Chaetomium thermophilum CTHT_0016620 – ubiquitinyl hydrolase 1

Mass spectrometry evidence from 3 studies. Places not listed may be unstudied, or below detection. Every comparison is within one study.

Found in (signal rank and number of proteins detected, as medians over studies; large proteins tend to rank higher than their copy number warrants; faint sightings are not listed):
* cultured cells; #1400 of 5000 (1 study)
* mycelium; #1700 of 3700 (1 study)

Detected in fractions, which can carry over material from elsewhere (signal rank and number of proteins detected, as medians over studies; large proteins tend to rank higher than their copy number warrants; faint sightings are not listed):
* cultured cells, high-molecular-weight SEC fractions; #620 of 3000 (1 study)